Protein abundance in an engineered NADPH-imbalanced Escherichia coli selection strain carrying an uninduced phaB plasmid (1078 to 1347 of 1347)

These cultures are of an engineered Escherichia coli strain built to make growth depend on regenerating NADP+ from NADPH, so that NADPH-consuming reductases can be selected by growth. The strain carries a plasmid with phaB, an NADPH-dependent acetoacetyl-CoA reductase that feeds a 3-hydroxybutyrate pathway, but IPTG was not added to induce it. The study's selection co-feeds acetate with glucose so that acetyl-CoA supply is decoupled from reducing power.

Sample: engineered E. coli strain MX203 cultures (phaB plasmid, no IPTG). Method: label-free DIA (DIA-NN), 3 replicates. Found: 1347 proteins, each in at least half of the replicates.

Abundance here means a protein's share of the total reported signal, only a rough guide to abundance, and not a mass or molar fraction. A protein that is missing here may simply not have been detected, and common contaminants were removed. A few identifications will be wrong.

Rank	Gene name	Protein name	Share (ppm)	Detected in
1078	oppF	Oligopeptide transport ATP-binding protein OppF	46	3/3
1079	ychF	Ribosome-binding ATPase YchF	46	3/3
1080	purN	Phosphoribosylglycinamide formyltransferase	45	3/3
1081	hflD	High frequency lysogenization protein HflD	45	3/3
1082	narI	Respiratory nitrate reductase 1 gamma chain	45	3/3
1083	metI	D-methionine transport system permease protein MetI	44	3/3
1084	ybeD	UPF0250 protein YbeD	44	3/3
1085	nuoI	NADH-quinone oxidoreductase subunit I	44	3/3
1086	mlaE	Intermembrane phospholipid transport system permease protein MlaE	44	3/3
1087	gcvR	Glycine cleavage system transcriptional repressor	44	3/3
1088	nagE	PTS system N-acetylglucosamine-specific EIICBA component	44	3/3
1089	yqjK	Uncharacterized protein YqjK	44	3/3
1090	nemA	N-ethylmaleimide reductase	44	3/3
1091	cobB	NAD-dependent protein deacylase	44	3/3
1092	yebE	Inner membrane protein YebE	43	3/3
1093	dcd	dCTP deaminase	43	3/3
1094	bolA	DNA-binding transcriptional regulator BolA	43	3/3
1095	pitA	Low-affinity inorganic phosphate transporter PitA	43	3/3
1096	argR	Arginine repressor	43	3/3
1097	nuoE	NADH-quinone oxidoreductase subunit E	43	3/3
1098	fkpB	FKBP-type 16 kDa peptidyl-prolyl cis-trans isomerase	43	3/3
1099	fdx	2Fe-2S ferredoxin	42	3/3
1100	asmA	Protein AsmA	42	3/3
1101	alaA	Glutamate-pyruvate aminotransferase AlaA	41	3/3
1102	lpxC	UDP-3-O-acyl-N-acetylglucosamine deacetylase	41	3/3
1103	yihI	Der GTPase-activating protein YihI	40	3/3
1104	ydcY	Uncharacterized protein YdcY	40	3/3
1105	gmk	Guanylate kinase	40	3/3
1106	glsA1	Glutaminase 1	40	3/3
1107	thiI	tRNA sulfurtransferase	40	3/3
1108	ygiB	UPF0441 protein YgiB	39	3/3
1109	rof	Protein rof	39	3/3
1110	tolR	Tol-Pal system protein TolR	39	3/3
1111	thrB	Homoserine kinase	39	3/3
1112	pcnB	Poly(A) polymerase I	39	3/3
1113	treR	HTH-type transcriptional regulator TreR	39	3/3
1114	rlmN	Dual-specificity RNA methyltransferase RlmN	38	3/3
1115	wbbK	Putative glycosyltransferase WbbK	38	3/3
1116	ytfB	Cell division protein YtfB	38	3/3
1117	ispA	Farnesyl diphosphate synthase	38	3/3
1118	yceD	Large ribosomal RNA subunit accumulation protein YceD	38	3/3
1119	cbl	HTH-type transcriptional regulator cbl	38	3/3
1120	nlpE	Lipoprotein NlpE	38	3/3
1121	yhaJ	Probable HTH-type transcriptional regulator YhaJ	37	3/3
1122	aidB	Putative acyl-CoA dehydrogenase AidB	37	2/3
1123	yhjJ	Protein YhjJ	37	3/3
1124	yjhU	Uncharacterized transcriptional regulator YjhU	37	3/3
1125	frdB	Fumarate reductase iron-sulfur subunit	36	3/3
1126	creA	Protein CreA	36	3/3
1127	glpR	Glycerol-3-phosphate regulon repressor	36	3/3
1128	paoA	Aldehyde oxidoreductase iron-sulfur-binding subunit PaoA	36	3/3
1129	yhhA	Uncharacterized protein YhhA	36	3/3
1130	yebF	Protein YebF	36	3/3
1131	yhfK	Uncharacterized protein YhfK	36	3/3
1132	rcsF	Outer membrane lipoprotein RcsF	36	3/3
1133	lhgD	L-2-hydroxyglutarate dehydrogenase	35	3/3
1134	nagZ	Beta-hexosaminidase	35	3/3
1135	dmlA	D-malate dehydrogenase [decarboxylating]	35	3/3
1136	yecA	Uncharacterized protein YecA	35	2/3
1137	cysD	Sulfate adenylyltransferase subunit 2	35	3/3
1138	yodD	Uncharacterized protein YodD	35	2/3
1139	nuoA	NADH-quinone oxidoreductase subunit A	35	3/3
1140	yheO	Uncharacterized protein YheO	35	3/3
1141	yccX	Acylphosphatase	35	3/3
1142	lipA	Lipoyl synthase	34	3/3
1143	ubiJ	Ubiquinone biosynthesis accessory factor UbiJ	34	3/3
1144	lapB	Lipopolysaccharide assembly protein B	34	3/3
1145	cyaY	Iron-sulfur cluster assembly protein CyaY	34	3/3
1146	prkB	Probable phosphoribulokinase	33	3/3
1147	iscR	HTH-type transcriptional regulator IscR	33	3/3
1148	gatC	PTS system galactitol-specific EIIC component	33	3/3
1149	ybhB	UPF0098 protein YbhB	33	3/3
1150	ybcJ	Putative RNA-binding protein YbcJ	33	3/3
1151	ispE	4-diphosphocytidyl-2-C-methyl-D-erythritol kinase	33	3/3
1152	ymjA	Uncharacterized protein YmjA	33	3/3
1153	nanR	HTH-type transcriptional repressor NanR	33	3/3
1154	rfbD	dTDP-4-dehydrorhamnose reductase	32	3/3
1155	coaA	Pantothenate kinase	32	3/3
1156	yfcG	Disulfide-bond oxidoreductase YfcG	32	3/3
1157	yiiS	UPF0381 protein YiiS	32	3/3
1158	rsfS	Ribosomal silencing factor RsfS	32	3/3
1159	yggN	Uncharacterized protein YggN	32	3/3
1160	yfiH	Purine nucleoside phosphorylase YfiH	32	3/3
1161	fadB	Fatty acid oxidation complex subunit alpha	32	3/3
1162	oxyR	DNA-binding transcriptional dual regulator OxyR	31	3/3
1163	hemC	Porphobilinogen deaminase	31	3/3
1164	kdsC	3-deoxy-D-manno-octulosonate 8-phosphate phosphatase KdsC	31	3/3
1165	cysC	Adenylyl-sulfate kinase	30	3/3
1166	hslR	Heat shock protein 15	30	3/3
1167	baeR	Transcriptional regulatory protein BaeR	30	3/3
1168	pgpC	Phosphatidylglycerophosphatase C	30	3/3
1169	ahr	Aldehyde reductase Ahr	30	3/3
1170	cycA	D-serine/D-alanine/glycine transporter	30	3/3
1171	glmU	Bifunctional protein GlmU	30	3/3
1172	nagA	N-acetylglucosamine-6-phosphate deacetylase	30	3/3
1173	livF	High-affinity branched-chain amino acid transport ATP-binding protein LivF	30	3/3
1174	stpA	DNA-binding protein StpA	30	3/3
1175	ftsE	Cell division ATP-binding protein FtsE	30	3/3
1176	malM	Maltose operon periplasmic protein	30	3/3
1177	amiD	N-acetylmuramoyl-L-alanine amidase AmiD	30	2/3
1178	rimM	Ribosome maturation factor RimM	30	3/3
1179	anmK	Anhydro-N-acetylmuramic acid kinase	29	3/3
1180	hemE	Uroporphyrinogen decarboxylase	29	3/3
1181	yhhW	Quercetin 2,3-dioxygenase	29	3/3
1182	flu	Antigen 43	29	3/3
1183	yajI	Uncharacterized lipoprotein YajI	29	3/3
1184	mcbA	Uncharacterized protein McbA	28	3/3
1185	exbB	Biopolymer transport protein ExbB	28	3/3
1186	narY	Respiratory nitrate reductase 2 beta chain	28	2/3
1187	murB	UDP-N-acetylenolpyruvoylglucosamine reductase	28	3/3
1188	trhP	tRNA hydroxylation protein P	28	3/3
1189	yfcF	Glutathione S-transferase YfcF	28	3/3
1190	ggt	Glutathione hydrolase proenzyme	28	3/3
1191	rlmI	Ribosomal RNA large subunit methyltransferase I	27	3/3
1192	yohC	Inner membrane protein YohC	27	3/3
1193	aroP	Aromatic amino acid transport protein AroP	27	3/3
1194	tam	Trans-aconitate 2-methyltransferase	27	3/3
1195	tcyN	L-cystine transport system ATP-binding protein TcyN	27	3/3
1196	menI	1,4-dihydroxy-2-naphthoyl-CoA hydrolase	27	3/3
1197	nudF	ADP-ribose pyrophosphatase	27	3/3
1198	yjiN	Uncharacterized protein YjiN	27	3/3
1199	rnk	Regulator of nucleoside diphosphate kinase	26	2/3
1200	ppiC	Peptidyl-prolyl cis-trans isomerase C	26	3/3
1201	yraR	Putative NAD(P)-binding protein YraR	26	3/3
1202	apaH	Bis(5'-nucleosyl)-tetraphosphatase [symmetrical]	26	3/3
1203	erpA	Iron-sulfur cluster insertion protein ErpA	26	3/3
1204	fldB	Flavodoxin 2	25	3/3
1205	yccF	Inner membrane protein YccF	25	3/3
1206	yahJ	Uncharacterized protein YahJ	25	3/3
1207	tatA	Sec-independent protein translocase protein TatA	25	3/3
1208	pdeK	Probable cyclic di-GMP phosphodiesterase PdeK	24	3/3
1209	pqqU	Pyrroloquinoline quinone transporter	24	2/3
1210	yjgM	Uncharacterized N-acetyltransferase YjgM	24	3/3
1211	yjgH	RutC family protein YjgH	24	3/3
1212	hemG	Protoporphyrinogen IX dehydrogenase [quinone]	24	3/3
1213	aas	Bifunctional protein Aas	24	3/3
1214	yceM	Putative oxidoreductase YceM	24	3/3
1215	tcyL	L-cystine transport system permease protein TcyL	24	3/3
1216	secG	Protein-export membrane protein SecG	24	3/3
1217	nfsB	Oxygen-insensitive NAD(P)H nitroreductase	24	3/3
1218	livG	High-affinity branched-chain amino acid transport ATP-binding protein LivG	24	3/3
1219	yciW	Uncharacterized protein YciW	23	3/3
1220	ppnP	Pyrimidine/purine nucleoside phosphorylase	23	3/3
1221	ybiV	Sugar phosphatase YbiV	23	3/3
1222	lptF	Lipopolysaccharide export system permease protein LptF	23	2/3
1223	iaaA	Isoaspartyl peptidase	23	3/3
1224	ylaC	Inner membrane protein YlaC	23	3/3
1225	rcnB	Nickel/cobalt homeostasis protein RcnB	23	3/3
1226	glnP	Glutamine transport system permease protein GlnP	23	3/3
1227	nupC	Nucleoside permease NupC	23	3/3
1228	rstB	Sensor protein RstB	22	3/3
1229	cbpM	Chaperone modulatory protein CbpM	22	2/3
1230	zapE	Cell division protein ZapE	22	3/3
1231	ypfG	Uncharacterized protein YpfG	22	3/3
1232	fnr	Fumarate and nitrate reduction regulatory protein	22	3/3
1233	lptG	Lipopolysaccharide export system permease protein LptG	22	3/3
1234	fadR	Fatty acid metabolism regulator protein	22	3/3
1235	srkA	Stress response kinase A	21	3/3
1236	ibpA	Small heat shock protein IbpA	21	3/3
1237	gsiA	Glutathione import ATP-binding protein GsiA	21	3/3
1238	wbbJ	Putative lipopolysaccharide biosynthesis O-acetyl transferase WbbJ	21	2/3
1239	gppA	Guanosine-5'-triphosphate,3'-diphosphate pyrophosphatase	21	3/3
1240	hdeA	Acid stress chaperone HdeA	20	2/3
1241	truD	tRNA pseudouridine synthase D	20	3/3
1242	iscA	Iron-binding protein IscA	20	3/3
1243	ygiD	4,5-DOPA dioxygenase extradiol	19	3/3
1244	yidR	Uncharacterized protein YidR	19	3/3
1245	dppB	Dipeptide transport system permease protein DppB	19	3/3
1246	letB	Lipophilic envelope-spanning tunnel protein B	19	3/3
1247	lysP	Lysine-specific permease LysP	19	3/3
1248	nhaB	Na(+)/H(+) antiporter NhaB	19	3/3
1249	pstB	Phosphate import ATP-binding protein PstB	18	3/3
1250	tgt	Queuine tRNA-ribosyltransferase	18	2/3
1251	ubiG	Ubiquinone biosynthesis O-methyltransferase	18	3/3
1252	purF	Amidophosphoribosyltransferase	18	3/3
1253	rsgA	Small ribosomal subunit biogenesis GTPase RsgA	18	3/3
1254	mioC	Protein MioC	18	3/3
1255	macA	Macrolide export protein MacA	18	3/3
1256	rlmB	23S rRNA (guanosine-2'-O-)-methyltransferase RlmB	18	3/3
1257	allR	HTH-type transcriptional repressor AllR	17	3/3
1258	hrpA	ATP-dependent RNA helicase HrpA	17	2/3
1259	gpmB	Probable phosphoglycerate mutase GpmB	17	3/3
1260	gltL	Glutamate/aspartate import ATP-binding protein GltL	17	3/3
1261	dnaA	Chromosomal replication initiator protein DnaA	17	2/3
1262	iscX	Protein IscX	17	3/3
1263	ybaK	Cys-tRNA(Pro)/Cys-tRNA(Cys) deacylase YbaK	17	3/3
1264	ybdL	Methionine aminotransferase	17	3/3
1265	bepA	Beta-barrel assembly-enhancing protease	17	2/3
1266	narZ	Respiratory nitrate reductase 2 alpha chain	17	3/3
1267	ampE	Protein AmpE	17	3/3
1268	ynjE	Thiosulfate sulfurtransferase YnjE	17	3/3
1269	nfo	Endonuclease 4	16	3/3
1270	yggT	Uncharacterized protein YggT	16	3/3
1271	rseA	Anti-sigma-E factor RseA	16	2/3
1272	sapA	Probable ABC transporter periplasmic-binding protein SapA	15	3/3
1273	ycgB	Uncharacterized protein YcgB	15	3/3
1274	kdgK	2-dehydro-3-deoxygluconokinase	15	2/3
1275	idnD	L-idonate 5-dehydrogenase (NAD(P)(+))	15	3/3
1276	pldA	Phospholipase A1	15	2/3
1277	moaD	Molybdopterin synthase sulfur carrier subunit	15	3/3
1278	parE	DNA topoisomerase 4 subunit B	15	3/3
1279	helD	DNA helicase IV	15	3/3
1280	rluC	Ribosomal large subunit pseudouridine synthase C	15	3/3
1281	rlpA	Endolytic peptidoglycan transglycosylase RlpA	14	3/3
1282	cstA	Peptide transporter CstA	14	3/3
1283	djlA	Co-chaperone protein DjlA	14	3/3
1284	rna	Ribonuclease I	14	2/3
1285	cutC	PF03932 family protein CutC	13	3/3
1286	avtA	Valine--pyruvate aminotransferase	13	2/3
1287	queE	7-carboxy-7-deazaguanine synthase	13	3/3
1288	moaC	Cyclic pyranopterin monophosphate synthase	13	3/3
1289	clsB	Cardiolipin synthase B	13	3/3
1290	hslJ	Heat shock protein HslJ	13	2/3
1291	prpE	Propionate--CoA ligase	13	3/3
1292	cspG	Cold shock-like protein CspG	13	2/3
1293	yafV	Omega-amidase YafV	13	2/3
1294	sbcB	Exodeoxyribonuclease I	12	3/3
1295	emrA	Multidrug export protein EmrA	12	3/3
1296	recC	RecBCD enzyme subunit RecC	12	3/3
1297	cydD	Glutathione/L-cysteine transport system ATP-binding/permease protein CydD	12	3/3
1298	speD	S-adenosylmethionine decarboxylase proenzyme	12	2/3
1299	xylB	Xylulose kinase	12	3/3
1300	livM	High-affinity branched-chain amino acid transport system permease protein LivM	12	3/3
1301	nac	Nitrogen assimilation regulatory protein nac	11	2/3
1302	mhpR	DNA-binding transcriptional activator MhpR	11	3/3
1303	dnaB	Replicative DNA helicase DnaB	11	3/3
1304	argF	Ornithine carbamoyltransferase subunit F	11	2/3
1305	rimO	Ribosomal protein uS12 methylthiotransferase RimO	11	3/3
1306	mrcA	Penicillin-binding protein 1A	11	3/3
1307	yehS	Uncharacterized protein YehS	11	3/3
1308	yciN	Protein YciN	11	3/3
1309	glpD	Aerobic glycerol-3-phosphate dehydrogenase	10	3/3
1310	ybeY	Endoribonuclease YbeY	10	3/3
1311	nudC	NAD-capped RNA hydrolase NudC	10	3/3
1312	ybiU	Uncharacterized protein YbiU	9.9	3/3
1313	yfaY	NMN amidohydrolase-like protein YfaY	9.8	3/3
1314	fadA	3-ketoacyl-CoA thiolase FadA	9.8	3/3
1315	rarA	Replication-associated recombination protein A	9.5	3/3
1316	gntR	HTH-type transcriptional regulator GntR	8.7	2/3
1317	greB	Transcription elongation factor GreB	8.7	2/3
1318	yjeI	Uncharacterized protein YjeI	8.7	3/3
1319	cusR	Transcriptional regulatory protein CusR	8.7	3/3
1320	intR	Prophage integrase IntR	8.6	2/3
1321	hemN	Oxygen-independent coproporphyrinogen III oxidase	8.6	3/3
1322	cysG	Siroheme synthase	8.5	2/3
1323	yafD	UPF0294 protein YafD	8.5	3/3
1324	fadE	Acyl-coenzyme A dehydrogenase	8.1	3/3
1325	diaA	DnaA initiator-associating protein DiaA	7.9	3/3
1326	minC	Septum site-determining protein MinC	7.9	3/3
1327	mog	Molybdopterin adenylyltransferase	7.1	2/3
1328	tsaB	tRNA threonylcarbamoyladenosine biosynthesis protein TsaB	7.1	2/3
1329	ycbB	Probable L,D-transpeptidase YcbB	6.6	3/3
1330	modE	DNA-binding transcriptional dual regulator ModE	6.5	3/3
1331	hisI	Histidine biosynthesis bifunctional protein HisIE	6.4	3/3
1332	arnB	UDP-4-amino-4-deoxy-L-arabinose--oxoglutarate aminotransferase	6.1	2/3
1333	truB	tRNA pseudouridine synthase B	5.9	3/3
1334	gcvT	Aminomethyltransferase	5.9	2/3
1335	fhuA	Ferrichrome outer membrane transporter/phage receptor	5.7	2/3
1336	secF	Protein translocase subunit SecF	5.5	3/3
1337	yegH	UPF0053 protein YegH	5.4	2/3
1338	yibL	Uncharacterized protein YibL	5.3	3/3
1339	ade	Adenine deaminase	5.3	3/3
1340	rimL	Ribosomal-protein-serine acetyltransferase	4.3	2/3
1341	slmA	Nucleoid occlusion factor SlmA	3.9	3/3
1342	yheS	Probable ATP-binding protein YheS	3.9	3/3
1343	ydcH	Uncharacterized protein YdcH	3.4	2/3
1344	eutL	Bacterial microcompartment shell protein EutL	3.2	2/3
1345	pdxA	4-hydroxythreonine-4-phosphate dehydrogenase	2.4	2/3
1346	yeiE	Uncharacterized HTH-type transcriptional regulator YeiE	2.2	3/3
1347	zur	Zinc uptake regulation protein	1.2	2/3